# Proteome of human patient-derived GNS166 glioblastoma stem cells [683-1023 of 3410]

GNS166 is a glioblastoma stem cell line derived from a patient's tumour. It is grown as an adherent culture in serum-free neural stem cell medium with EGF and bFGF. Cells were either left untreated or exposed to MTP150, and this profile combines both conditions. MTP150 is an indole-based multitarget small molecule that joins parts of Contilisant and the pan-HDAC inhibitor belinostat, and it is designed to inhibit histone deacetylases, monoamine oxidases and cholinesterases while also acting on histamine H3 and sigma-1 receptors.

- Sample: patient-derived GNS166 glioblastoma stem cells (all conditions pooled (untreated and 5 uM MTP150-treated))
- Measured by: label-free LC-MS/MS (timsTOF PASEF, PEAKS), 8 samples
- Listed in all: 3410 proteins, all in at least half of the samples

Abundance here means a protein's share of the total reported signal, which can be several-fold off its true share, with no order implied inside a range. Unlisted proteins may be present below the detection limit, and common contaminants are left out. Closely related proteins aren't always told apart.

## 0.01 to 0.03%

| gene | protein id | description |
| --- | --- | --- |
| ABCD3 | P28288 | ATP-binding cassette sub-family D member 3 |
| ABHD10 | Q9NUJ1 | Palmitoyl-protein thioesterase ABHD10, mitochondrial |
| ACAA1 | P09110 | 3-ketoacyl-CoA thiolase, peroxisomal |
| ACAD9 | Q9H845 | Complex I assembly factor ACAD9, mitochondrial |
| ACADM | P11310 | Medium-chain specific acyl-CoA dehydrogenase, mitochondrial |
| ACADSB | P45954 | Short/branched chain specific acyl-CoA dehydrogenase, mitochondrial |
| ACADVL | P49748 | Very long-chain specific acyl-CoA dehydrogenase, mitochondrial |
| ACIN1 | Q9UKV3 | Apoptotic chromatin condensation inducer in the nucleus |
| ADAR | P55265 | Double-stranded RNA-specific adenosine deaminase |
| ADRM1 | Q16186 | Proteasomal ubiquitin receptor ADRM1 |
| AIMP2 | Q13155 | Aminoacyl tRNA synthase complex-interacting multifunctional protein 2 |
| AKR7A2 | O43488 | Aflatoxin B1 aldehyde reductase member 2 |
| ALDH18A1 | P54886 | Delta-1-pyrroline-5-carboxylate synthase |
| ALDH1A1 | P00352 | Aldehyde dehydrogenase 1A1 |
| ALDH2 | P05091 | Aldehyde dehydrogenase, mitochondrial |
| ALDH9A1 | P49189 | 4-trimethylaminobutyraldehyde dehydrogenase |
| ANP32B | Q92688 | Acidic leucine-rich nuclear phosphoprotein 32 family member B |
| ANP32E | Q9BTT0 | Acidic leucine-rich nuclear phosphoprotein 32 family member E |
| ANXA11 | P50995 | Annexin A11 |
| AP1G1 | O43747 | AP-1 complex subunit gamma-1 |
| AP2A2 | O94973 | AP-2 complex subunit alpha-2 |
| AP2B1 | P63010 | AP-2 complex subunit beta |
| APEH | P13798 | Acylamino-acid-releasing enzyme |
| ARF1 | P84077 | ADP-ribosylation factor 1 |
| ARHGAP1 | Q07960 | Rho GTPase-activating protein 1 |
| ARPC3 | O15145 | Actin-related protein 2/3 complex subunit 3 |
| ARPC4 | P59998 | Actin-related protein 2/3 complex subunit 4 |
| ASPH | Q12797 | Aspartyl/asparaginyl beta-hydroxylase |
| ATP1B3 | P54709 | Sodium/potassium-transporting ATPase subunit beta-3 |
| ATP5PD | O75947 | ATP synthase peripheral stalk subunit d, mitochondrial |
| B2M | P61769 | Beta-2-microglobulin |
| BDH1 | Q02338 | D-beta-hydroxybutyrate dehydrogenase, mitochondrial |
| BLMH | Q13867 | Bleomycin hydrolase |
| BTF3 | P20290 | Transcription factor BTF3 |
| CAMK2D | Q13557 | Calcium/calmodulin-dependent protein kinase type II subunit delta |
| CAPNS1 | P04632 | Calpain small subunit 1 |
| CARS1 | P49589 | Cysteine--tRNA ligase, cytoplasmic |
| CBX3 | Q13185 | Chromobox protein homolog 3 |
| CD81 | P60033 | CD81 antigen |
| CD9 | P21926 | CD9 antigen |
| CDC37 | Q16543 | Hsp90 co-chaperone Cdc37 |
| CDC5L | Q99459 | Cell division cycle 5-like protein |
| CHCHD3 | Q9NX63 | MICOS complex subunit MIC19 |
| CHD4 | Q14839 | Chromodomain-helicase-DNA-binding protein 4 |
| CHMP4B | Q9H444 | Charged multivesicular body protein 4b |
| CIRBP | Q14011 | Cold-inducible RNA-binding protein |
| CLPTM1 | O96005 | Putative lipid scramblase CLPTM1 |
| CLTA | P09496 | Clathrin light chain A |
| CMPK1 | P30085 | UMP-CMP kinase |
| CNDP2 | Q96KP4 | Cytosolic non-specific dipeptidase |
| CNP | P09543 | 2',3'-cyclic-nucleotide 3'-phosphodiesterase |
| COL11A1 | P12107 | Collagen alpha-1(XI) chain |
| COLGALT1 | Q8NBJ5 | Procollagen galactosyltransferase 1 |
| COMT | P21964 | Catechol O-methyltransferase |
| COPE | O14579 | Coatomer subunit epsilon |
| COPS2 | P61201 | COP9 signalosome complex subunit 2 |
| COPS4 | Q9BT78 | COP9 signalosome complex subunit 4 |
| COPS5 | Q92905 | COP9 signalosome complex subunit 5 |
| COTL1 | Q14019 | Coactosin-like protein |
| COX4I1 | P13073 | Cytochrome c oxidase subunit 4 isoform 1, mitochondrial |
| CPNE1 | Q99829 | Copine-1 |
| CRNKL1 | Q9BZJ0 | Crooked neck-like protein 1 |
| CSDE1 | O75534 | Cold shock domain-containing protein E1 |
| CSNK2B | P67870 | Casein kinase II subunit beta |
| CTBP1 | Q13363 | C-terminal-binding protein 1 |
| CTNNB1 | P35222 | Catenin beta-1 |
| CTSA | P10619 | Lysosomal protective protein |
| CTSC | P53634 | Dipeptidyl peptidase 1 |
| CTTN | Q14247 | Src substrate cortactin |
| CUL4B | Q13620 | Cullin-4B |
| CYB5R1 | Q9UHQ9 | NADH-cytochrome b5 reductase 1 |
| CYRIB | Q9NUQ9 | CYFIP-related Rac1 interactor B |
| DAP3 | P51398 | Small ribosomal subunit protein mS29 |
| DBI | P07108 | Acyl-CoA-binding protein |
| DCTN1 | Q14203 | Dynactin subunit 1 |
| DCTN2 | Q13561 | Dynactin subunit 2 |
| DCXR | Q7Z4W1 | L-xylulose reductase |
| DDAH1 | O94760 | N(G),N(G)-dimethylarginine dimethylaminohydrolase 1 |
| DDX18 | Q9NVP1 | ATP-dependent RNA helicase DDX18 |
| DDX21 | Q9NR30 | Nucleolar RNA helicase 2 |
| DDX46 | Q7L014 | Probable ATP-dependent RNA helicase DDX46 |
| DHX16 | O60231 | Pre-mRNA-splicing factor ATP-dependent RNA helicase DHX16 |
| DHX30 | Q7L2E3 | ATP-dependent RNA helicase DHX30 |
| DKC1 | O60832 | H/ACA ribonucleoprotein complex subunit DKC1 |
| DLAT | P10515 | Dihydrolipoyllysine-residue acetyltransferase component of pyruvate dehydrogenase complex, mitochondrial |
| DLG1 | Q12959 | Disks large homolog 1 |
| DNAJB11 | Q9UBS4 | DnaJ homolog subfamily B member 11 |
| DNAJC7 | Q99615 | DnaJ homolog subfamily C member 7 |
| DNM2 | P50570 | Dynamin-2 |
| DPP3 | Q9NY33 | Dipeptidyl peptidase 3 |
| DYNC1I2 | Q13409 | Cytoplasmic dynein 1 intermediate chain 2 |
| DYNC1LI1 | Q9Y6G9 | Cytoplasmic dynein 1 light intermediate chain 1 |
| ECE1 | P42892 | Endothelin-converting enzyme 1 |
| ECI2 | O75521 | Enoyl-CoA delta isomerase 2 |
| EHD1 | Q9H4M9 | EH domain-containing protein 1 |
| EHD2 | Q9NZN4 | EH domain-containing protein 2 |
| EIF2S2 | P20042 | Eukaryotic translation initiation factor 2 subunit 2 |
| EIF3D | O15371 | Eukaryotic translation initiation factor 3 subunit D |
| EIF3F | O00303 | Eukaryotic translation initiation factor 3 subunit F |
| EIF3G | O75821 | Eukaryotic translation initiation factor 3 subunit G |
| EIF5 | P55010 | Eukaryotic translation initiation factor 5 |
| ENAH | Q8N8S7 | Protein enabled homolog |
| ENO2 | P09104 | Gamma-enolase |
| EPHX1 | P07099 | Epoxide hydrolase 1 |
| EPS8 | Q12929 | Epidermal growth factor receptor kinase substrate 8 |
| ERAP1 | Q9NZ08 | Endoplasmic reticulum aminopeptidase 1 |
| ERH | P84090 | Enhancer of rudimentary homolog |
| ETF1 | P62495 | Eukaryotic peptide chain release factor subunit 1 |
| ETFA | P13804 | Electron transfer flavoprotein subunit alpha, mitochondrial |
| ETFB | P38117 | Electron transfer flavoprotein subunit beta |
| FADS2 | O95864 | Acyl-CoA 6-desaturase |
| FAHD2A | Q96GK7 | Oxaloacetate tautomerase FAHD2A, mitochondrial |
| FAM50A | Q14320 | Protein FAM50A |
| FARSA | Q9Y285 | Phenylalanine--tRNA ligase alpha subunit |
| FKBP3 | Q00688 | Peptidyl-prolyl cis-trans isomerase FKBP3 |
| FKBP5 | Q13451 | Peptidyl-prolyl cis-trans isomerase FKBP5 |
| FLII | Q13045 | Protein flightless-1 homolog |
| FLOT2 | Q14254 | Flotillin-2 |
| GAMT | Q14353 | Guanidinoacetate N-methyltransferase |
| GAPVD1 | Q14C86 | GTPase-activating protein and VPS9 domain-containing protein 1 |
| GBE1 | Q04446 | 1,4-alpha-glucan-branching enzyme |
| GFM1 | Q96RP9 | Elongation factor G, mitochondrial |
| GFPT1 | Q06210 | Glutamine--fructose-6-phosphate aminotransferase [isomerizing] 1 |
| GIPC1 | O14908 | PDZ domain-containing protein GIPC1 |
| GLG1 | Q92896 | Golgi apparatus protein 1 |
| GNAS | Q5JWF2 | Guanine nucleotide-binding protein G(s) subunit alpha isoforms XLas |
| GNB1 | P62873 | Guanine nucleotide-binding protein G(I)/G(S)/G(T) subunit beta-1 |
| GNG12 | Q9UBI6 | Guanine nucleotide-binding protein G(I)/G(S)/G(O) subunit gamma-12 |
| GNS | P15586 | N-acetylglucosamine-6-sulfatase |
| GORASP2 | Q9H8Y8 | Golgi reassembly-stacking protein 2 |
| GPX1 | P07203 | Glutathione peroxidase 1 |
| GPX4 | P36969 | Phospholipid hydroperoxide glutathione peroxidase GPX4 |
| GRB2 | P62993 | Growth factor receptor-bound protein 2 |
| GSS | P48637 | Glutathione synthetase |
| H1-10 | Q92522 | Histone H1.10 |
| HACD3 | Q9P035 | Very-long-chain (3R)-3-hydroxyacyl-CoA dehydratase 3 |
| HARS1 | P12081 | Histidine--tRNA ligase, cytoplasmic |
| HDGFL2 | Q7Z4V5 | Hepatoma-derived growth factor-related protein 2 |
| HEXB | P07686 | Beta-hexosaminidase subunit beta |
| HIBADH | P31937 | 3-hydroxyisobutyrate dehydrogenase, mitochondrial |
| HLA-B | P01889 | HLA class I histocompatibility antigen, B alpha chain |
| HM13 | Q8TCT9 | Signal peptide peptidase |
| HMGCS1 | Q01581 | Hydroxymethylglutaryl-CoA synthase, cytoplasmic |
| HMGN2 | P05204 | Non-histone chromosomal protein HMG-17 |
| HNRNPUL1 | Q9BUJ2 | Heterogeneous nuclear ribonucleoprotein U-like protein 1 |
| HP1BP3 | Q5SSJ5 | Heterochromatin protein 1-binding protein 3 |
| HSPA2 | P54652 | Heat shock-related 70 kDa protein 2 |
| IARS2 | Q9NSE4 | Isoleucine--tRNA ligase, mitochondrial |
| IDE | P14735 | Insulin-degrading enzyme |
| IDH3B | O43837 | Isocitrate dehydrogenase [NAD] subunit beta, mitochondrial |
| IDI1 | Q13907 | Isopentenyl-diphosphate Delta-isomerase 1 |
| KARS1 | Q15046 | Lysine--tRNA ligase |
| LETM1 | O95202 | Mitochondrial proton/calcium exchanger protein |
| LGALS3 | P17931 | Galectin-3 |
| LIMCH1 | Q9UPQ0 | LIM and calponin homology domains-containing protein 1 |
| LMAN1 | P49257 | Protein ERGIC-53 |
| LMF2 | Q9BU23 | Lipase maturation factor 2 |
| LONP1 | P36776 | Lon protease homolog, mitochondrial |
| LRRC47 | Q8N1G4 | Leucine-rich repeat-containing protein 47 |
| LUC7L2 | Q9Y383 | Putative RNA-binding protein Luc7-like 2 |
| MANF | P55145 | Mesencephalic astrocyte-derived neurotrophic factor |
| MAP1A | P78559 | Microtubule-associated protein 1A |
| MARCKSL1 | P49006 | MARCKS-related protein |
| MAVS | Q7Z434 | Mitochondrial antiviral-signaling protein |
| MCTS1 | Q9ULC4 | Malignant T-cell-amplified sequence 1 |
| MMUT | P22033 | Methylmalonyl-CoA mutase, mitochondrial |
| MOGS | Q13724 | Mannosyl-oligosaccharide glucosidase |
| MSH2 | P43246 | DNA mismatch repair protein Msh2 |
| MSH6 | P52701 | DNA mismatch repair protein Msh6 |
| MSMO1 | Q15800 | Methylsterol monooxygenase 1 |
| MT-CO2 | P00403 | Cytochrome c oxidase subunit 2 |
| MTDH | Q86UE4 | Protein LYRIC |
| MX1 | P20591 | Interferon-induced GTP-binding protein Mx1 |
| MYL12A | P19105 | Myosin regulatory light chain 12A |
| NAA10 | P41227 | N-alpha-acetyltransferase 10 |
| NAE1 | Q13564 | NEDD8-activating enzyme E1 regulatory subunit |
| NAMPT | P43490 | Nicotinamide phosphoribosyltransferase |
| NANS | Q9NR45 | N-acetylneuraminate-9-phosphate synthase |
| NAP1L4 | Q99733 | Nucleosome assembly protein 1-like 4 |
| NAXE | Q8NCW5 | NAD(P)H-hydrate epimerase |
| NCEH1 | Q6PIU2 | Neutral cholesterol ester hydrolase 1 |
| NCKAP1 | Q9Y2A7 | Nck-associated protein 1 |
| NCLN | Q969V3 | BOS complex subunit NCLN |
| NDUFS2 | O75306 | NADH dehydrogenase [ubiquinone] iron-sulfur protein 2, mitochondrial |
| NHERF1 | O14745 | Na(+)/H(+) exchange regulatory cofactor NHE-RF1 |
| NIPSNAP1 | Q9BPW8 | Protein NipSnap homolog 1 |
| NPLOC4 | Q8TAT6 | Nuclear protein localization protein 4 homolog |
| NQO1 | P15559 | NAD(P)H dehydrogenase [quinone] 1 |
| NRDC | O43847 | Nardilysin |
| NSUN2 | Q08J23 | RNA cytosine C(5)-methyltransferase NSUN2 |
| NT5E | P21589 | 5'-nucleotidase |
| NUDT21 | O43809 | Cleavage and polyadenylation specificity factor subunit 5 |
| NUP155 | O75694 | Nuclear pore complex protein Nup155 |
| NUP93 | Q8N1F7 | Nuclear pore complex protein Nup93 |
| NUTF2 | P61970 | Nuclear transport factor 2 |
| OGA | O60502 | Protein O-GlcNAcase |
| OSBP | P22059 | Oxysterol-binding protein 1 |
| OXCT1 | P55809 | Succinyl-CoA:3-ketoacid coenzyme A transferase 1, mitochondrial |
| OXSR1 | O95747 | Serine/threonine-protein kinase OSR1 |
| PAFAH1B1 | P43034 | Platelet-activating factor acetylhydrolase IB subunit beta |
| PAFAH1B2 | P68402 | Platelet-activating factor acetylhydrolase IB subunit alpha2 |
| PAFAH1B3 | Q15102 | Platelet-activating factor acetylhydrolase IB subunit alpha1 |
| PAK2 | Q13177 | Serine/threonine-protein kinase PAK 2 |
| PCMT1 | P22061 | Protein-L-isoaspartate(D-aspartate) O-methyltransferase |
| PDP1 | Q9P0J1 | [Pyruvate dehydrogenase [acetyl-transferring]]-phosphatase 1, mitochondrial |
| PDS5A | Q29RF7 | Sister chromatid cohesion protein PDS5 homolog A |
| PEA15 | Q15121 | Astrocytic phosphoprotein PEA-15 |
| PEG10 | Q86TG7 | Retrotransposon-derived protein PEG10 |
| PFKL | P17858 | ATP-dependent 6-phosphofructokinase, liver type |
| PFKM | P08237 | ATP-dependent 6-phosphofructokinase, muscle type |
| PGRMC1 | O00264 | Membrane-associated progesterone receptor component 1 |
| PGRMC2 | O15173 | Membrane-associated progesterone receptor component 2 |
| PITRM1 | Q5JRX3 | Presequence protease, mitochondrial |
| PLAA | Q9Y263 | Phospholipase A-2-activating protein |
| PLOD2 | O00469 | Procollagen-lysine,2-oxoglutarate 5-dioxygenase 2 |
| PLOD3 | O60568 | Multifunctional procollagen lysine hydroxylase and glycosyltransferase LH3 |
| POFUT1 | Q9H488 | GDP-fucose protein O-fucosyltransferase 1 |
| POLDIP3 | Q9BY77 | Polymerase delta-interacting protein 3 |
| PPM1G | O15355 | Protein phosphatase 1G |
| PPME1 | Q9Y570 | Protein phosphatase methylesterase 1 |
| PPP1CB | P62140 | Serine/threonine-protein phosphatase PP1-beta catalytic subunit |
| PPP1R12A | O14974 | Protein phosphatase 1 regulatory subunit 12A |
| PPP2R2A | P63151 | Serine/threonine-protein phosphatase 2A 55 kDa regulatory subunit B alpha isoform |
| PRPF40A | O75400 | Pre-mRNA-processing factor 40 homolog A |
| PRPS2 | P11908 | Ribose-phosphate pyrophosphokinase 2 |
| PSAP | P07602 | Prosaposin |
| PSMA3 | P25788 | Proteasome subunit alpha type-3 |
| PSMC2 | P35998 | 26S proteasome regulatory subunit 7 |
| PSMC4 | P43686 | 26S proteasome regulatory subunit 6B |
| PSMC5 | P62195 | 26S proteasome regulatory subunit 8 |
| PSME3 | P61289 | Proteasome activator complex subunit 3 |
| PTMA | P06454 | Prothymosin alpha |
| PTPN11 | Q06124 | Tyrosine-protein phosphatase non-receptor type 11 |
| RAB10 | P61026 | Ras-related protein Rab-10 |
| RAB11B | Q15907 | Ras-related protein Rab-11B |
| RAB1A | P62820 | Ras-related protein Rab-1A |
| RAB21 | Q9UL25 | Ras-related protein Rab-21 |
| RAB2A | P61019 | Ras-related protein Rab-2A |
| RANBP2 | P49792 | E3 SUMO-protein ligase RanBP2 |
| RAP1B | P61224 | Ras-related protein Rap-1b |
| RBBP4 | Q09028 | Histone-binding protein RBBP4 |
| RBM12 | Q9NTZ6 | RNA-binding protein 12 |
| RBM39 | Q14498 | RNA-binding protein 39 |
| RBM8A | Q9Y5S9 | RNA-binding protein 8A |
| RCN2 | Q14257 | Reticulocalbin-2 |
| RDH11 | Q8TC12 | Retinol dehydrogenase 11 |
| RDX | P35241 | Radixin |
| RECQL | P46063 | ATP-dependent DNA helicase Q1 |
| RER1 | O15258 | Protein RER1 |
| RNPEP | Q9H4A4 | Aminopeptidase B |
| RO60 | P10155 | RNA-binding protein RO60 |
| RPA1 | P27694 | Replication protein A 70 kDa DNA-binding subunit |
| RPA3 | P35244 | Replication protein A 14 kDa subunit |
| RPL22 | P35268 | Large ribosomal subunit protein eL22 |
| RPL35A | P18077 | Large ribosomal subunit protein eL33 |
| RTRAF | Q9Y224 | RNA transcription, translation and transport factor protein |
| SACM1L | Q9NTJ5 | Phosphatidylinositol-3-phosphatase SAC1 |
| SAMM50 | Q9Y512 | Sorting and assembly machinery component 50 homolog |
| SARNP | P82979 | SAP domain-containing ribonucleoprotein |
| SCRN1 | Q12765 | Secernin-1 |
| SDF4 | Q9BRK5 | 45 kDa calcium-binding protein |
| SEC13 | P55735 | Protein SEC13 homolog |
| SEC23B | Q15437 | Protein transport protein Sec23B |
| SF3A3 | Q12874 | Splicing factor 3A subunit 3 |
| SFXN1 | Q9H9B4 | Sideroflexin-1 |
| SKP1 | P63208 | S-phase kinase-associated protein 1 |
| SLC12A2 | P55011 | Solute carrier family 12 member 2 |
| SLC16A1 | P53985 | Monocarboxylate transporter 1 |
| SLC25A10 | Q9UBX3 | Mitochondrial dicarboxylate carrier |
| SLC25A4 | P12235 | ADP/ATP translocase 1 |
| SMC1A | Q14683 | Structural maintenance of chromosomes protein 1A |
| SMC3 | Q9UQE7 | Structural maintenance of chromosomes protein 3 |
| SMC4 | Q9NTJ3 | Structural maintenance of chromosomes protein 4 |
| SMU1 | Q2TAY7 | WD40 repeat-containing protein SMU1 |
| SNRPA1 | P09661 | U2 small nuclear ribonucleoprotein A' |
| SNRPD1 | P62314 | Small nuclear ribonucleoprotein Sm D1 |
| SNRPD2 | P62316 | Small nuclear ribonucleoprotein Sm D2 |
| SNU13 | P55769 | NHP2-like protein 1 |
| SNX2 | O60749 | Sorting nexin-2 |
| SOD2 | P04179 | Superoxide dismutase [Mn], mitochondrial |
| SRP14 | P37108 | Signal recognition particle 14 kDa protein |
| SRP54 | P61011 | Signal recognition particle subunit SRP54 |
| SRP68 | Q9UHB9 | Signal recognition particle subunit SRP68 |
| SRP72 | O76094 | Signal recognition particle subunit SRP72 |
| SRPRB | Q9Y5M8 | Signal recognition particle receptor subunit beta |
| SRRM1 | Q8IYB3 | Serine/arginine repetitive matrix protein 1 |
| SRRM2 | Q9UQ35 | Serine/arginine repetitive matrix protein 2 |
| SRRT | Q9BXP5 | Serrate RNA effector molecule homolog |
| SRSF9 | Q13242 | Serine/arginine-rich splicing factor 9 |
| SSBP1 | Q04837 | Single-stranded DNA-binding protein, mitochondrial |
| ST13 | P50502 | Hsc70-interacting protein |
| STAU1 | O95793 | Double-stranded RNA-binding protein Staufen homolog 1 |
| STMN1 | P16949 | Stathmin |
| SUB1 | P53999 | Activated RNA polymerase II transcriptional coactivator p15 |
| SUCLA2 | Q9P2R7 | Succinate--CoA ligase [ADP-forming] subunit beta, mitochondrial |
| SUCLG1 | P53597 | Succinate--CoA ligase [ADP/GDP-forming] subunit alpha, mitochondrial |
| SUMF2 | Q8NBJ7 | Inactive C-alpha-formylglycine-generating enzyme 2 |
| SURF4 | O15260 | Surfeit locus protein 4 |
| SYAP1 | Q96A49 | Synapse-associated protein 1 |
| TAF15 | Q92804 | TATA-binding protein-associated factor 2N |
| TANC1 | Q9C0D5 | Protein TANC1 |
| TBCA | O75347 | Tubulin-specific chaperone A |
| THY1 | P04216 | Thy-1 membrane glycoprotein |
| TIMM44 | O43615 | Mitochondrial import inner membrane translocase subunit TIM44 |
| TIPRL | O75663 | TIP41-like protein |
| TMED7 | Q9Y3B3 | Transmembrane emp24 domain-containing protein 7 |
| TMEM33 | P57088 | Transmembrane protein 33 |
| TMPO | P42166 | Lamina-associated polypeptide 2, isoform alpha |
| TMSB4X | P62328 | Thymosin beta-4 |
| TMX1 | Q9H3N1 | Thioredoxin-related transmembrane protein 1 |
| TOMM34 | Q15785 | Mitochondrial import receptor subunit TOM34 |
| TOP2B | Q02880 | DNA topoisomerase 2-beta |
| TPP2 | P29144 | Tripeptidyl-peptidase 2 |
| TRIM25 | Q14258 | E3 ubiquitin/ISG15 ligase TRIM25 |
| TRMT10C | Q7L0Y3 | tRNA methyltransferase 10 homolog C |
| TUBA1A | Q71U36 | Tubulin alpha-1A chain |
| TUBA1C | Q9BQE3 | Tubulin alpha-1C chain |
| TUBB2B | Q9BVA1 | Tubulin beta-2B chain |
| TWF1 | Q12792 | Twinfilin-1 |
| TXLNA | P40222 | Alpha-taxilin |
| TXNL1 | O43396 | Thioredoxin-like protein 1 |
| UBA2 | Q9UBT2 | SUMO-activating enzyme subunit 2 |
| UBA3 | Q8TBC4 | NEDD8-activating enzyme E1 catalytic subunit |
| UBE2N | P61088 | Ubiquitin-conjugating enzyme E2 N |
| UBQLN1 | Q9UMX0 | Ubiquilin-1 |
| UBR1 | Q8IWV7 | E3 ubiquitin-protein ligase UBR1 |
| UGDH | O60701 | UDP-glucose 6-dehydrogenase |
| UGGT1 | Q9NYU2 | UDP-glucose:glycoprotein glucosyltransferase 1 |
| UGP2 | Q16851 | UTP--glucose-1-phosphate uridylyltransferase |
| UMPS | P11172 | Uridine 5'-monophosphate synthase |
| USP14 | P54578 | Ubiquitin carboxyl-terminal hydrolase 14 |
| USP5 | P45974 | Ubiquitin carboxyl-terminal hydrolase 5 |
| VAPA | Q9P0L0 | Vesicle-associated membrane protein-associated protein A |
| VAPB | O95292 | Vesicle-associated membrane protein-associated protein B/C |
| VPS26A | O75436 | Vacuolar protein sorting-associated protein 26A |
| VPS29 | Q9UBQ0 | Vacuolar protein sorting-associated protein 29 |
| XPO5 | Q9HAV4 | Exportin-5 |
| XRN2 | Q9H0D6 | 5'-3' exoribonuclease 2 |
| YWHAH | Q04917 | 14-3-3 protein eta |
| ZMPSTE24 | O75844 | CAAX prenyl protease 1 homolog |
| ZNF326 | Q5BKZ1 | DBIRD complex subunit ZNF326 |